== ATN1 (Atrophin-1), Homo sapiens ==

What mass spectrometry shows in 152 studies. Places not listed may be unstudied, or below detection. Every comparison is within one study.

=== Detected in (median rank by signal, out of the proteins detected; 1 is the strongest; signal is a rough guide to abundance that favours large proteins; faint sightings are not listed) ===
iPSC-derived retinal pigment epithelium — no. 2100 of 7600 (1 study)
mammary xenograft tumor (Homo sapiens with Mus musculus) — no. 2400 of 8100 (1 study)
Merkel cell carcinoma xenograft tumor (Homo sapiens with Mus musculus) — no. 3100 of 11000 (1 study)
SK-N-BE(2) cells — no. 3000 of 7600 (1 study)
adrenal gland — no. 2900 of 6300 (1 study)
LM3 cells — no. 2700 of 5300 (1 study)
medulloblastoma — no. 3600 of 8200 (1 study)
medulloblastoma tumor — no. 3700 of 8300 (1 study)
articular chondrocytes — no. 3600 of 7200 (1 study)
dermal fibroblasts — no. 3000 of 4900 (2 studies, 2200 to 3700)
HFFF2 cells (Homo sapiens with Human betaherpesvirus 5) — no. 3500 of 6800 (1 study)
HFFF2 cells — no. 3500 of 6700 (1 study)
EGI-1 cells — no. 3300 of 5800 (1 study)
SCaBER cells — no. 3200 of 5400 (1 study)
D283 Med cells — no. 4300 of 9600 (1 study)
OVCAR-8 cells — no. 3600 of 6600 (1 study)
iPSC-derived dopaminergic neurons — no. 4200 of 8800 (1 study)
stem cell-derived islets — no. 3200 of 4700 (1 study)
A2780 cells — no. 4000 of 7300 (1 study)
MD55A3 cells — no. 4100 of 7700 (1 study)
HT-1080 cells — no. 4500 of 8900 (1 study)
HEK293T cells — no. 3800 of 6300 (3 studies, 3200 to 5700)
HFFF-TERT fibroblasts (Homo sapiens with Human betaherpesvirus 5) — no. 4200 of 7800 (1 study)
HAP1 cells — no. 4300 of 8100 (4 studies, 1300 to 4500)
EBC-1 cells — no. 4100 of 7100 (1 study)
mesenchymal stem cells — no. 4000 of 6800 (1 study)
BJ-5ta cells — no. 4000 of 6400 (1 study)
T-ALL cells — no. 4300 of 7500 (1 study)
NB1 cells — no. 4500 of 8300 (2 studies, 3600 to 5500)
H4 cells — no. 3600 of 5100 (1 study)
cortical organoids — no. 3900 of 6100 (1 study)
VL-17A cells — no. 3900 of 6100 (1 study)
HEL cells — no. 3700 of 5500 (1 study)
SW480 cells — no. 4700 of 8500 (3 studies, 3100 to 5800)
skin tumor — no. 4100 of 6500 (1 study)
neurons — no. 3900 of 5800 (1 study)
LM2 cells — no. 4300 of 7100 (1 study)
aortic endothelial cells — no. 4800 of 8600 (1 study)
lymphoma cell lines — no. 4900 of 9100 (1 study)
induced pluripotent stem cells — no. 4600 of 8000 (7 studies, 2900 to 5500)
HCT116 cells — no. 4800 of 8500 (6 studies, 3500 to 6200)
MDA-MB-231 cells — no. 3900 of 5700 (3 studies, 3100 to 6400)
NCI-H292 cells — no. 4000 of 6000 (1 study)
1321N1 cells — no. 5400 of 11000 (1 study)
embryoid bodies — no. 5100 of 9500 (1 study)
brain endothelial cells — no. 4800 of 8500 (1 study)
pancreatic cancer cells — no. 4200 of 6300 (3 studies, 2200 to 4400)
trophectoderm-like cells — no. 4900 of 8600 (1 study)
CD4+ T cells — no. 4700 of 7700 (2 studies, 4100 to 5200)
fibroblasts (Homo sapiens with Human betaherpesvirus 5) — no. 4400 of 6900 (1 study)
SH-SY5Y cells — no. 5000 of 8900 (6 studies, 4700 to 5700)
AML cells — no. 4400 of 6600 (1 study)
U2OS cells — no. 4900 of 8100 (4 studies, 3500 to 5600)
HaCaT cells (Homo sapiens with Human alphaherpesvirus 1) — no. 4400 of 6600 (1 study)
RKO cells — no. 4600 of 7300 (3 studies, 2900 to 5100)
urothelial cells (Homo sapiens with BK polyomavirus) — no. 4700 of 7500 (1 study)
SNU-C5 cells (Homo sapiens with Escherichia coli) — no. 5200 of 9100 (1 study)
SW1990 cells — no. 4600 of 7000 (1 study)
hTERT RPE-1 cells — no. 4900 of 7800 (2 studies, 4700 to 5100)
LNCaP cells — no. 4900 of 7800 (2 studies, 4500 to 5300)
SNU-C5 cells — no. 5000 of 8000 (1 study)
H441 cells — no. 4900 of 7700 (2 studies, 4800 to 5000)
A375 cells — no. 5000 of 8000 (5 studies, 2500 to 6100)
lung endothelial cells — no. 5200 of 8500 (1 study)
PANC-1 cells — no. 5100 of 8200 (2 studies, 4900 to 5200)
SUM159PT cells — no. 4600 of 6800 (2 studies, 4300 to 5000)
urothelial cells — no. 4900 of 7500 (1 study)
PC-3 cells — no. 4900 of 7600 (3 studies, 3200 to 5600)
embryonic stem cells — no. 5400 of 9200 (2 studies, 5000 to 5800)
TIG-3 cells — no. 4600 of 6700 (1 study)
renal proximal tubular epithelial cells (Homo sapiens with BK polyomavirus) — no. 4900 of 7500 (1 study)
kidney endothelial cells — no. 5300 of 8500 (1 study)
renal proximal tubular epithelial cells — no. 5000 of 7500 (1 study)
prostate cancer cells — no. 5700 of 9600 (1 study)
HUVEC — no. 5500 of 8900 (2 studies, 5100 to 5900)
HT-29 cells — no. 5600 of 9100 (3 studies, 3300 to 6300)
BT-20 cells — no. 5300 of 8100 (1 study)
fibroblasts — no. 4900 of 7000 (2 studies, 4700 to 5100)
BE(2)-C cells — no. 5100 of 7400 (1 study)
liver endothelial cells — no. 5400 of 8400 (1 study)
HaCaT cells — no. 5300 of 8100 (2 studies, 4500 to 6100)
colon organoids — no. 5100 of 7500 (1 study)
cardiac endothelial cells — no. 5500 of 8400 (1 study)
RC-K8 cells — no. 5300 of 7800 (1 study)
TT cells — no. 5400 of 8100 (1 study)
A549 cells — no. 5500 of 8000 (5 studies, 4200 to 6300)
MCF7 cells — no. 5700 of 8600 (3 studies, 5200 to 5900)
LP-1 cells — no. 5600 of 8100 (1 study)
cultured cancer cells — no. 5600 of 8300 (1 study)
blood outgrowth endothelial cells — no. 5600 of 8300 (1 study)
MIA PaCa-2 cells — no. 5700 of 8600 (1 study)
OPM-2 cells — no. 5600 of 8100 (1 study)
LPS141 cells — no. 5800 of 8200 (1 study)
ovarian tumor — no. 6000 of 8900 (1 study)
IMR-90 cells — no. 5900 of 8500 (1 study)
foreskin fibroblasts — no. 6100 of 8800 (1 study)
LS180 cells — no. 7100 of 11000 (1 study)

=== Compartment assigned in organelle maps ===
nucleus — U2OS cells, NCI-H1568 cells, NCI-H1975 cells, NCI-H2009 cells

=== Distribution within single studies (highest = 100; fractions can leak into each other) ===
fractions of neural stem cells: cytosol 100, whole 90, nucleus 24

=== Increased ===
EBV infection (2 days) vs uninfected — primary B cells isolated from human peripheral blood and cultured — 1.4× (n=3)
Torin plus CK2 inhibitor vs Torin alone — cultured human cells (FamC set) — 1.6× (n=4)
Torin plus CK2 inhibitor vs Torin alone — cultured human cells (FamB set) — 1.5× (n=4)
chronic heat stress 39 °C for 1 day vs 37 °C, wild type — human HEK293T cells — 2.3× (n=3)
chronic heat stress 39 °C for 4 days vs 37 °C, wild type — human HEK293T cells — 1.7× (n=3)
chronic heat stress 39 °C for 1 day vs 37 °C, Hsp90α knockout — human HEK293T cells — 1.5× (n=3)
MG132 vs DMSO in cysteine-free medium — human HEK293T cells — 1.5× (n=4)
imatinib-resistant ImR vs parental K562, both drug-free — human K562 chronic myeloid leukemia cells and their imatinib-resistant derivative ImR — 1.4× (n=4)
tamoxifen-resistant (TAMR) vs parental, both serum-starved and unstimulated — human MCF7 breast cancer cells — 1.7× (n=3)
tamoxifen-resistant (TAMR) cells with 4-hydroxytamoxifen vs parental cells in normal medium — human MCF7 breast cancer cells — 1.9× (n=3)
long-term estrogen deprivation vs parental regular medium — human MCF7 breast cancer cells — 3.1× (n=3)
48 h after enzymatic dissociation vs undissociated monolayer — human induced pluripotent stem cell-derived retinal pigment epithelium monolayers — 1.3× (n=3)

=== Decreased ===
DZNep vs vehicle, SARS-CoV infected — human A549-ACE2 cells — quantified only in SARS-CoV vehicle (n=4)
cortical organoids (IDMA medium) vs undifferentiated iPSCs — 10-week cortical organoids differentiated from human induced pluripotent stem cells vs human induced pluripotent stem cells (UCLiOO017-A-1 line) — 2× (n=3)
embryoid body differentiation vs undifferentiated stem cells — embryoid bodies differentiated from human HS980 embryonic stem cells vs human HS980 embryonic stem cells — 1.7× (n=3)
5 µM FRB44 vs untreated — patient-derived GNS166 glioma stem cells cultured as adherent neural stem cell cultures — 3× (n=4)
5 µM FRB56 vs untreated — patient-derived GNS166 glioma stem cells cultured as adherent neural stem cell cultures — 5.4× (n=4)
E326K GCase overexpression vs empty vector — human Flp-In T-REx HEK293 cells inducibly expressing V5-FLAG-tagged GCase or empty vector — 1.5× (n=2)
L444P GCase overexpression vs empty vector — human Flp-In T-REx HEK293 cells inducibly expressing V5-FLAG-tagged GCase or empty vector — 1.6× (n=2)
narciclasine (24 h) vs DMSO — human HMC3 microglial cells — 3.2× (n=3)
Torin2 (24 h) vs DMSO — human HMC3 microglial cells — 2× (n=3)
Ngn2-induced neurons (18 days) vs hiPSCs — human hiPSC-derived Ngn2-induced neurons vs human hiPSCs — 4.2× (n=2)
day 2 vs day 0 of neuronal differentiation — H9 human embryonic stem cells differentiating into induced neurons by NGN2 induction — 1.5× (n=2)
day 10 vs day 0 of neuronal differentiation — H9 human embryonic stem cells differentiating into induced neurons by NGN2 induction — 1.3× (n=2)
passage 0 vs day 17 of differentiation — human induced pluripotent stem cells differentiated into keratinocytes in culture — 3× (n=5)
day 3 of neuronal differentiation vs undifferentiated iPSCs — human KOLF2.1J iPSCs differentiated into neurons in culture — 1.9× (n=5)
day 7 of neuronal differentiation vs undifferentiated iPSCs — human KOLF2.1J iPSCs differentiated into neurons in culture — 2.1× (n=5)
day 10 of neuronal differentiation vs undifferentiated iPSCs — human KOLF2.1J iPSCs differentiated into neurons in culture — 1.8× (n=5)
compound T (48 h) vs DMSO — human LNCaP cells — 1.6× (n=3)
STARD7 shRNA knockdown vs control shRNA — human MCF7 breast cancer cells — 3.7× (n=3)
palbociclib (7 days) vs DMSO, in serum-containing medium — human MDA-MB-231 breast cancer cells — 1.6× (n=2)
palbociclib (7 days) vs DMSO, serum-free medium for the last 24 h — human MDA-MB-231 breast cancer cells — 1.3× (n=3)
RMC-7977 (168 h) vs DMSO — human PANC-1 pancreatic cancer cells — 1.7× (n=3)
10 µM TBBPA vs DMSO (8 days) — in vitro differentiated human SGBS adipocytes — 2.2× (n=4)

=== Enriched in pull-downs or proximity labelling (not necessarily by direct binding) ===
GSE1-V5 pull-down vs untagged control pull-down, both etoposide-treated — anti-V5 pull-downs from human HAP1 cells — 2.3× (n=3)
EYA4-APEX vs cytosolic APEX — APEX proximity-labelling streptavidin pull-downs from human HEK293 cells expressing mu-opioid receptor — 11× (n=3)
BioID-Myc-EYA4 pull-down vs BioID-Myc alone — streptavidin pull-downs of biotinylated proteins from human HEK293T cells expressing BioID-Myc constructs — 65× (n=4)
PRICKLE2 miniTurboID vs miniTurboID alone — streptavidin pull-downs of biotinylated proteins from human HEK293 T-REx cells expressing miniTurboID-V5 — 8.7× (n=5)
PRICKLE3 miniTurboID vs miniTurboID alone — streptavidin pull-downs of biotinylated proteins from human HEK293 T-REx cells expressing miniTurboID-V5 — 5.5× (n=5)
ERα-Flag BAR without doxycycline vs with doxycycline (ERα-Flag silenced) — anti-Flag BAR pull-downs from human MCF7-Tet-Off cells with inducible ERα-Flag — 3.6× (n=3)
Ac4GalNAz-labelled pull-down vs vehicle (DMSO) pull-down — streptavidin pull-downs of newly synthesized extracellular matrix proteins from human NCI-H358 lung carcinoma cell tumoroids — quantified only in tumoroid Ac4GalNAz (n=4)
TurboID-TAp53β pull-down vs TurboID alone — streptavidin pull-downs from human U2OS Flp-In T-REx cells expressing TurboID fusions, induced with tetracycline for 24 h — 4.7× (n=3)
TurboID-Δ133p53α pull-down vs TurboID alone — streptavidin pull-downs from human U2OS Flp-In T-REx cells expressing TurboID fusions, induced with tetracycline for 24 h — 2.6× (n=3)
TurboID-Δ133p53β pull-down vs TurboID alone — streptavidin pull-downs from human U2OS Flp-In T-REx cells expressing TurboID fusions, induced with tetracycline for 24 h — 2.2× (n=3)
TurboID-Δ40p53α pull-down vs TurboID alone — streptavidin pull-downs from human U2OS Flp-In T-REx cells expressing TurboID fusions, induced with tetracycline for 24 h — 5.3× (n=3)

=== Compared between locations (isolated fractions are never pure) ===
HT-29 cells vs iPSCs — Homo sapiens — 1.4× higher (n=3)
nucleus vs whole cell input — human neural stem cells — 3.6× lower (n=4)
nucleus vs cytosol — human neural stem cells — 3.8× lower (n=4)
RKO cells vs iPSCs — Homo sapiens — 1.6× higher (n=3)

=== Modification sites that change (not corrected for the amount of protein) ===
K46 acetylation (P54259): HDAC3 knockout with catalytically inactive HDAC3 vs wild type — human HAP1 cells — 1.6× higher (n=3)
K641 acetylation (P54259): MS-275 (3 µM, 24 h) vs untreated — human HAP1 cells — 1.3× lower (n=3)
K840 acetylation (P54259): MS-275 (3 µM, 24 h) vs untreated — human HAP1 cells — 1.3× lower (n=3)
S101 phosphorylation (P54259): RICTOR shRNA vs scrambled shRNA, both not irradiated — human ACHN kidney cancer cells with RICTOR shRNA vs human ACHN kidney cancer cells with scrambled shRNA — 23× higher (n=4)
S101 phosphorylation (P54259): ionizing irradiation vs not irradiated, scrambled shRNA — human ACHN kidney cancer cells with scrambled shRNA — 15× higher (n=4)
S101 phosphorylation (P54259): cisplatin for 24 h vs untreated, V5-CT45 cells — human OVCAR5 ovarian cancer cells — 3.5× higher (n=4)
S101 phosphorylation (P54259): USP7 inhibitor (2 h) vs untreated — human retinal pigment epithelial cells — 1.8× lower (n=3)
S101 phosphorylation (P54259): USP7 inhibitor (4 h) vs untreated — human retinal pigment epithelial cells — 2.3× lower (n=2)
S101 phosphorylation (P54259): okadaic acid vs untreated — human retinal pigment epithelial cells — 2.1× lower (n=3)
S101 phosphorylation (P54259): DYRK1B-SFB overexpression (doxycycline, 36 h) vs DYRK1B control line — human RPE1 epithelial cells — 1.5× lower (n=2)
S107 phosphorylation (P54259): RICTOR shRNA vs scrambled shRNA, both not irradiated — human ACHN kidney cancer cells with RICTOR shRNA vs human ACHN kidney cancer cells with scrambled shRNA — 16× higher (n=4)
S107 phosphorylation (P54259): cisplatin for 24 h vs untreated, V5-CT45 cells — human OVCAR5 ovarian cancer cells — 3× higher (n=4)
S112 phosphorylation (P54259): kinase-dead DYRK1A(K188R)-SFB vs wild-type DYRK1A-SFB overexpression — human RPE-1 retinal pigment epithelial cells — 1.8× higher (n=4)
S168 phosphorylation (P54259): LB-100 (4 µM, 12 h) vs untreated — human SW-480 colorectal adenocarcinoma cells — 2.4× lower (n=4)
S34 phosphorylation (P54259): vvDD-IL2 vaccinia virus infection vs mock — human PANC-1 pancreatic carcinoma cells — 1.6× lower (n=4)
S34 phosphorylation (P54259): USP7 inhibitor (4 h) vs untreated — human retinal pigment epithelial cells — 1.5× lower (n=2)
S34 phosphorylation (P54259): okadaic acid vs untreated — human retinal pigment epithelial cells — 1.6× lower (n=3)
S34 phosphorylation (P54259): differentiated adipocytes (solvent) vs preadipocytes — differentiated human SGBS adipocytes at day 12 vs human SGBS preadipocytes — 4.4× higher (n=4)
S632 phosphorylation (P54259): MRTX1257 (24 h) vs DMSO — human NCI-H358 lung cancer cells — 1.4× higher (n=4)
S632 phosphorylation (P54259): 2 µM rosiglitazone vs solvent control — differentiated human SGBS adipocytes at day 12 — 4.3× higher (n=4)
S632 phosphorylation (P54259): differentiated adipocytes (solvent) vs preadipocytes — differentiated human SGBS adipocytes at day 12 vs human SGBS preadipocytes — 25× lower (n=4)
S645 phosphorylation (P54259): cisplatin for 24 h vs untreated, V5-CT45 cells — human OVCAR5 ovarian cancer cells — 1.9× lower (n=4)
S645 phosphorylation (P54259): vvDD-IL2 vaccinia virus infection vs mock — human PANC-1 pancreatic carcinoma cells — 1.4× lower (n=4)
S645 phosphorylation (P54259): okadaic acid vs untreated — human retinal pigment epithelial cells — 1.5× lower (n=3)
S645 phosphorylation (P54259): differentiated adipocytes (solvent) vs preadipocytes — differentiated human SGBS adipocytes at day 12 vs human SGBS preadipocytes — quantified only in preadipocytes (n=4)
S645 phosphorylation (P54259): MRTX1257 (72 h) vs DMSO — human SW837 colorectal cancer cells — 1.3× lower (n=4)
S661 phosphorylation (P54259): LB-100 (4 µM, 12 h) vs untreated — human SW-480 colorectal adenocarcinoma cells — 1.5× lower (n=4)
S677 phosphorylation (P54259): cisplatin for 24 h vs untreated, V5-CT45 cells — human OVCAR5 ovarian cancer cells — 2.2× lower (n=4)
S677 phosphorylation (P54259): GLP-1 (100 nM) vs buffer with 10 mM glucose — human pancreatic islets from an organ donor — 4.7× higher (n=4)
S739 phosphorylation (P54259): CT45 siRNA vs control siRNA, untreated — human 59M ovarian cancer cells — 2.1× higher (n=4)
S746 phosphorylation (P54259): vvDD-IL2 vaccinia virus infection vs mock — human PANC-1 pancreatic carcinoma cells — 1.4× lower (n=4)
S77 phosphorylation (P54259): differentiated adipocytes (solvent) vs preadipocytes — differentiated human SGBS adipocytes at day 12 vs human SGBS preadipocytes — 3× higher (n=4)
S77 and/or S79 phosphorylation (P54259): longdaysin (10 µM, 48 h) vs DMSO — human U2OS cells — 1.8× higher (n=3)
S79 phosphorylation (P54259): cisplatin for 24 h vs untreated, V5 control cells — human OVCAR5 ovarian cancer cells — 5× higher (n=4)
S79 phosphorylation (P54259): cisplatin for 24 h vs untreated, V5-CT45 cells — human OVCAR5 ovarian cancer cells — 3.6× higher (n=4)
S896 phosphorylation (P54259): DYRK1A(WT)-SFB overexpression vs parental — human RPE-1 retinal pigment epithelial cells — 1.6× lower (n=4)
T653 phosphorylation (P54259): vvDD-IL2 vaccinia virus infection vs mock — human PANC-1 pancreatic carcinoma cells — 1.5× lower (n=4)
T669 phosphorylation (P54259): differentiated adipocytes (solvent) vs preadipocytes — differentiated human SGBS adipocytes at day 12 vs human SGBS preadipocytes — 2.2× lower (n=4)